FTN_1273 – Long chain fatty acid CoA ligase in Francisella tularensis

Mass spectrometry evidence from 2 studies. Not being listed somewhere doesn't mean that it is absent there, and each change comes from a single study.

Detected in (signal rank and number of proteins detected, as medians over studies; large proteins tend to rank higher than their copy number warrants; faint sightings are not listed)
cultured cells: no. 870 of 1300 (1 study)

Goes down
lpxD1 null mutant vs wild type, both at 21 °C [membrane-enriched fraction of Francisella tularensis subsp. novicida U112 cultures]: 2× (n=3)
lpxD1 null mutant vs wild type, both at 25 °C [membrane-enriched fraction of Francisella tularensis subsp. novicida U112 cultures]: 1.5× (n=3)